== Schizosaccharomyces pombe ppr8 (Pentatricopeptide repeat-containing protein 8, mitochondrial) ==

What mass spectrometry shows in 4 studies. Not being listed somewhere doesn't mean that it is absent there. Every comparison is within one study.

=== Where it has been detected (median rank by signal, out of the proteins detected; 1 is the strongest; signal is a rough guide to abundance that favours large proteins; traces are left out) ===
* cultured cells: no. 1100 of 2400 (3 studies, 880 to 1200)

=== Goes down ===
* Schizosaccharomyces pombe whole-cell lysates; phosphate-free medium for 8 h vs before starvation: 1.4x
* Schizosaccharomyces pombe whole-cell lysates; phosphate-free medium for 24 h vs before starvation: 1.4x